Title: SLC25A13 Solute carrier family 25 member 13, Canis lupus

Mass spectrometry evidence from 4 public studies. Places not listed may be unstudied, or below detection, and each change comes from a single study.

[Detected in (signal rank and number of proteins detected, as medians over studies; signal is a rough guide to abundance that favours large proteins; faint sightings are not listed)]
* SI-6 cells (Canis lupus familiaris with Influenza A virus); no. 710 of 1300 (1 study)
* MDCK cells (Canis lupus familiaris with Influenza A virus); no. 760 of 1300 (1 study)
* endothelial colony-forming cells; no. 3200 of 7200 (1 study)

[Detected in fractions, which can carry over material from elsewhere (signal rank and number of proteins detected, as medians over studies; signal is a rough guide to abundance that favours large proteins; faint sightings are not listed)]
* proximal colon, mucus; no. 730 of 3200 (1 study)
* cecum, mucus; no. 690 of 2700 (1 study)
* distal colon, mucus; no. 800 of 3600 (1 study)

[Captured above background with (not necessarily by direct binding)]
* claudin 1 pull-down vs GFP alone [anti-GFP pull-downs from MDCK-C7 cells expressing tagged human claudins or GFP]: 3.9x (n=4)
* claudin 10b pull-down vs GFP alone [anti-GFP pull-downs from MDCK-C7 cells expressing tagged human claudins or GFP]: 4.9x (n=4)
* claudin 12 pull-down vs GFP alone [anti-GFP pull-downs from MDCK-C7 cells expressing tagged human claudins or GFP]: 2.6x (n=4)
* claudin 14 pull-down vs GFP alone [anti-GFP pull-downs from MDCK-C7 cells expressing tagged human claudins or GFP]: 3.7x (n=4); this study has 7 more such comparisons